## Prph, Peripherin, Mus musculus [P15331]

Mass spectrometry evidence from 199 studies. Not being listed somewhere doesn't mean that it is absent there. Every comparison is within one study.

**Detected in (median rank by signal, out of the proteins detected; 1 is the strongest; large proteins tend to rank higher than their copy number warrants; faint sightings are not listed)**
  NSC-34 cells [no. 11 of 6300 (1 study)]
  sciatic nerve [no. 30 of 5800 (4 studies, 23 to 40)]
  Neuro-2a cells [no. 46 of 5200 (4 studies, 10 to 790)]
  nucleus pulposus [no. 72 of 4300 (1 study)]
  granulosa cells [no. 100 of 3200 (1 study)]
  MH22a cells [no. 220 of 6300 (1 study)]
  flexor digitorum brevis muscle [no. 160 of 1700 (1 study)]
  spinal cord [no. 320 of 3300 (6 studies, 100 to 750)]
  colon (Mus musculus with Citrobacter rodentium) [no. 410 of 4700 (1 study)]
  large intestine [no. 580 of 7300 (1 study)]
  podocytes [no. 420 of 3500 (1 study)]
  intestinal smooth muscle [no. 240 of 960 (1 study)]
  small intestine [no. 600 of 6000 (2 studies, 400 to 810)]
  mesangial cells [no. 470 of 3500 (1 study)]
  glomerular endothelial cells [no. 520 of 4000 (1 study)]
  subcutaneous white adipose tissue [no. 650 of 6100 (1 study)]
  Th17 cells [no. 470 of 3100 (1 study)]
  subcutaneous adipose tissue [no. 680 of 6200 (2 studies, 97 to 1300)]
  cecal submucosal edema [no. 480 of 2100 (1 study)]
  rod photoreceptors [no. 370 of 1100 (1 study)]
  brainstem [no. 820 of 5000 (2 studies, 750 to 900)]
  intestine [no. 920 of 6000 (4 studies, 400 to 1300)]
  muscle [no. 710 of 3500 (2 studies, 690 to 740)]
  seminal vesicle [no. 290 of 560 (1 study)]
  stomach [no. 1100 of 7700 (3 studies, 580 to 2000)]
  superior mesenteric artery [no. 680 of 2400 (1 study)]
  embryo head [no. 1200 of 7400 (1 study)]
  forepaw [no. 880 of 3500 (1 study)]
  intestinal epithelial cells [no. 1300 of 7300 (1 study)]
  colon [no. 890 of 3300 (12 studies, middle half 560 to 1100)]
  cecum [no. 1000 of 4200 (1 study)]
  dorsal root ganglion macrophages [no. 680 of 1900 (1 study)]
  jejunum [no. 1200 of 5400 (3 studies, 1200 to 2600)]
  ear dermis [no. 710 of 2000 (1 study)]
  aortic root [no. 820 of 2400 (1 study)]
  prostate [no. 1000 of 3100 (2 studies, 920 to 1100)]
  diaphragm [no. 1400 of 6100 (1 study)]
  circle of Willis [no. 1200 of 4000 (1 study)]
  right ventricle [no. 1300 of 4800 (2 studies, 860 to 1800)]
  midbrain [no. 1400 of 5100 (1 study)]
  cochlea [no. 800 of 1500 (1 study)]
  skeletal muscle [no. 1300 of 3800 (7 studies, 680 to 3300)]
  right atrium [no. 1600 of 5500 (2 studies, 390 to 2700)]
  submandibular gland [no. 1300 of 3900 (1 study)]
  tendon [no. 1200 of 3000 (2 studies, 130 to 2200)]
  brown adipose tissue [no. 1500 of 4700 (5 studies, 460 to 2200)]
  proximal colon [no. 1800 of 5900 (1 study)]
  adipose tissue [no. 1900 of 6500 (1 study)]
  back skin dermis [no. 1000 of 1900 (1 study)]
  Y1 cells [no. 1400 of 3400 (1 study)]
  back skin [no. 1400 of 3600 (1 study)]
  ileum [no. 1500 of 3800 (2 studies, 680 to 2200)]
  soleus muscle [no. 1600 of 4200 (5 studies, 550 to 3500)]
  NIH-3T3 cells [no. 2000 of 6200 (2 studies, 140 to 3800)]
  heart [no. 1800 of 4700 (16 studies, middle half 1200 to 2300)]
  sublingual gland [no. 1700 of 3900 (1 study)]
  left atrium [no. 2000 of 5300 (2 studies, 490 to 3600)]
  skin [no. 1500 of 2600 (4 studies, 800 to 2000)]
  brain [no. 2200 of 6100 (19 studies, middle half 1400 to 2800)]
  cortical GFP-negative cells [no. 1600 of 3200 (1 study)]
  left ventricle [no. 2000 of 4800 (3 studies, 1300 to 2900)]
  ML-1 cells [no. 2500 of 7000 (1 study)]
  lung tumor [no. 2200 of 5000 (2 studies, 1600 to 2700)]
  aorta [no. 2100 of 4400 (3 studies, 1400 to 2800)]
  distal colon [no. 2500 of 6000 (1 study)]
  olfactory bulb [no. 1900 of 3600 (3 studies, 1500 to 3400)]
  quadriceps muscle [no. 2100 of 4200 (2 studies, 870 to 3300)]
  thoracic aorta [no. 2200 of 4400 (2 studies, 150 to 4200)]
  gastrocnemius muscle [no. 2200 of 4100 (3 studies, 1400 to 2200)]
  pancreas [no. 3000 of 7400 (2 studies, 2400 to 3600)]
  cerebral cortex [no. 3000 of 6700 (4 studies, 590 to 4700)]
  epididymal white adipose tissue [no. 2500 of 4600 (2 studies, 2300 to 2800)]
  mammary xenograft tumor (Homo sapiens with Mus musculus) [no. 3400 of 8100 (1 study)]
  liver [no. 2900 of 5700 (9 studies, middle half 1800 to 3400)]
  kidney [no. 3100 of 6000 (9 studies, middle half 2700 to 3800)]
  hippocampus [no. 3300 of 6600 (12 studies, middle half 2400 to 4300)]
  cerebellum [no. 3300 of 6300 (4 studies, 1700 to 4300)]
  pancreatic islets [no. 3200 of 5700 (2 studies, 3100 to 3200)]
  visceral adipose tissue [no. 3400 of 6300 (2 studies, 1000 to 5800)]
  lung [no. 3600 of 7100 (8 studies, middle half 2900 to 4600)]
  gonadal adipose tissue [no. 3500 of 6400 (1 study)]
  cardiomyocytes [no. 3400 of 5800 (2 studies, 2900 to 3900)]
  CGR8 cells [no. 3500 of 6000 (1 study)]
  striatum [no. 4100 of 7800 (3 studies, 2200 to 4300)]
  B16-F10 cells [no. 4300 of 7400 (1 study)]
  fibroblasts [no. 4600 of 7900 (1 study)]
  spleen [no. 4600 of 7500 (7 studies, 1400 to 5300)]
  thalamus [no. 5300 of 8800 (1 study)]
  bone marrow-derived macrophages [no. 5300 of 7800 (1 study)]
  kidney glomerulus [no. 5900 of 8800 (1 study)]

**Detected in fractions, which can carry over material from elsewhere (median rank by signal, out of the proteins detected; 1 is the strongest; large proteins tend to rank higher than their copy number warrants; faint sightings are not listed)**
  spinal cord, insoluble fraction [no. 41 of 3800 (1 study)]
  Neuro-2a cells, insoluble fraction [no. 19 of 800 (1 study)]
  prostate dorsolateral lobe, extracellular matrix [no. 33 of 1200 (1 study)]
  Neuro-2a cells, soluble fraction [no. 39 of 1300 (1 study)]
  sciatic nerve, myelin [no. 58 of 1000 (1 study)]
  tail tendon, soluble fraction [no. 160 of 2600 (1 study)]
  tail tendon, high salt/SDS extract [no. 180 of 1100 (1 study)]
  urinary bladder, integral membranes [no. 430 of 1800 (1 study)]
  cortical neuron neurites, neurites [no. 890 of 4500 (1 study)]
  brain and spinal cord, myelin [no. 900 of 4400 (1 study)]
  brown adipose tissue, mitochondria [no. 1200 of 4300 (1 study)]

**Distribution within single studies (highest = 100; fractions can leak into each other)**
  right atrium 100, left atrium 53, right ventricle 34, left ventricle 19
  brain 100, kidney 26, liver 19
  intestinal smooth muscle 100, intestinal crypt (Paneth cell-enriched) 10, intestinal villus 2
  brain 100, liver 41, kidney 37
  subcutaneous white adipose tissue 100, large intestine 94, small intestine 53, stomach 47, down to lung 5

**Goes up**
  brain of C57BL/6J mice; 4 weeks vs 1 week of age: 1.8x (n=9)
  cochleae of male BALB/c mice vs cochleae of adult male BALB/c mice; neonatal vs normal-hearing adult: quantified only in Neonate (n=3)
  epiblast-like cells differentiated for 48 h from mouse J1 embryonic stem cells vs naive mouse J1 embryonic stem cells cultured in 2i/LIF; epiblast-like cells (48 h differentiation) vs naive embryonic stem cells, both wild type: 2x (n=3)
  mouse EPP2 pancreatic cancer cells with doxycycline-induced Cas9; Elp3 knockout vs control, both DMSO: 2.2x (n=5)
  mouse EPP2 pancreatic cancer cells with doxycycline-induced Cas9; Ctu1 knockout vs control, both with 50 nM rapamycin: 1.7x (n=5)
  mouse EPP2 pancreatic cancer cells with doxycycline-induced Cas9; Elp3 knockout vs control, both with 50 nM rapamycin: 2.4x (n=5)
  inguinal white adipose tissue of adult male C57BL/6J mice; high-fat diet-induced obesity vs chow-fed control: 1.8x (n=5)
  quiescent primary lung fibroblasts from mice, grown to confluence in culture; 450 mOsm/l medium vs 350 mOsm/l control, both at 37 °C: 1.6x (n=2)
  back skin of mice; old vs young: 1.6x (n=4)
  laser-capture microdissected tail tendon bundles of C57BL/6 mouse embryos; embryonic day 14.5 vs embryonic day 12.5: 46x (n=3)

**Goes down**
  aorta arch of adult male Ldlr-/- mice; high-fat diet vs normal chow diet: 1.7x (n=5)
  decellularized extracellular matrix of colon from mice; DSS colitis day 10 vs healthy: 1.9x (n=5)
  decellularized extracellular matrix of colon from mice; DSS colitis day 80 vs healthy: 1.6x (n=5)
  duodenum of adult MCPT5Cre x ST2f/f mast cell ST2 conditional knockout mice; Hpb infection (day 14) vs naive, in mast cell ST2 cKO mice: 1.9x (n=4)
  cranial motor neurons induced from mouse embryonic stem cells; cyclopiazonic acid (36 h) vs untreated: 1.6x (n=2)
  hippocampus of 10-week-old male mice; CMTR1 conditional knockout (Emx1-Cre) vs wild type: 1.5x (n=4)
  intestinal epithelial cells isolated from the colon of mice; wild-type Citrobacter rodentium infection vs uninfected: 1.8x (n=2)
  whole lung of C57BL/6 mice; old (24 months) vs young (3 months): quantified only in young (n=4)
  allograft tumors of mouse melanoma cells grown in C57BL/6 mice; Ndufs4 knockout vs non-targeting control: 1.4x (n=4)
  polysome fraction from neocortex of CD-1 mice; E17 vs E15.5: 5.3x (n=3)
  sciatic nerve of 4-week-old male mice; spared nerve injury vs sham surgery, 14 days after: 1.6x (n=6)
  sciatic nerve tissue of adult mice; low-pain neuromas vs uninjured intact nerves: 1.3x (n=6)
  sciatic nerve tissue of adult mice; high-pain neuromas vs uninjured intact nerves: 1.3x (n=6)
  skin of mice; skin incision vs sham: 1.9x (n=3)

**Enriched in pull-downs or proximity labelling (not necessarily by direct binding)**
  streptavidin pull-downs from L3-L5 dorsal root ganglia of adult mice fed biotin water; Advillin-Cre TurboID vs Cre-negative control, both given biotin water: 5.1x (n=8)
  biotinylated proteins captured from hippocampal CA1 of mice; PSD95-TurboID in stratum oriens vs control TurboID: quantified only in Stratum oriens (n=4)
  anti-HA pull-downs from IFN-γ-stimulated mGBP2-knockout mouse embryonic fibroblasts; HA-mGBP2 pull-down vs empty vector pull-down, both infected with Toxoplasma gondii ME49 for 2 h: 2.2x (n=5)
  RNA pull-downs from mouse Neuro-2a cells; let-7c pull-down vs negative control RNA pull-down: 2.7x (n=3)
  streptavidin pull-downs from plantar paw skin of adult mice fed biotin water; Advillin-Cre TurboID vs Cre-negative control, both given biotin water: 13x (n=9)

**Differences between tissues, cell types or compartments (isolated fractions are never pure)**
  Mus musculus; isolated brain endothelial cells vs full brain tissue: quantified only in Full brain (n=4)
  Mus musculus; cTECs vs mTECs: 2x lower (n=3)
  Mus musculus; cranial vs spinal motor neurons, both untreated at 0 h: 3.6x higher (n=2)
  laser-capture microdissected regions of mouse small intestine; crypt region (Paneth cell-enriched) vs smooth muscle: 9.4x lower (n=3)
  Mus musculus; kidney vs brain: 3.9x lower (n=2)
  Mus musculus; kidney vs brain: 2.7x lower (n=2)
  Mus musculus nuclear extract; kidney vs liver, ZT4: 7x lower (n=3)
  Mus musculus nuclear extract; kidney vs liver, ZT7: 15x lower (n=3)
  Mus musculus nuclear extract; kidney vs liver, ZT10: 8.6x lower (n=3)
  heart tissue of mice; left atrium vs left ventricle: 2.5x higher (n=3)
  Mus musculus; liver vs brain: 5.2x lower (n=2)
  Mus musculus; liver vs brain: 2.5x lower (n=2)
  Mus musculus nuclear extract; lung vs liver, ZT7: 17x lower (n=3)
  heart tissue of mice; right atrium vs right ventricle: 2.9x higher (n=3)
  Mus musculus; epithelial cell-enriched fraction vs whole jejunum tissue: 6.1x lower (n=9)

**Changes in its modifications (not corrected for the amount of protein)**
  S57 phosphorylation (P15331): hearts of 15-week-old male FVB mice; ErbB2 knock-in with ERRα knockout vs wild type: 1.6x higher (n=5)